**Zinc finger protein 287 (ZNF287) in Homo sapiens [Q9HBT7]**

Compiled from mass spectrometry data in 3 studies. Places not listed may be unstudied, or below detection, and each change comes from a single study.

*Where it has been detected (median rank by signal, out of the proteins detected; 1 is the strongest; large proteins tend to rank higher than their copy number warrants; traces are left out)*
- hair shaft [#260 of 440 (1 study)]
- SW620 cells [#3500 of 7200 (1 study)]
- Merkel cell carcinoma xenograft tumor (Homo sapiens with Mus musculus) [#6500 of 11000 (1 study)]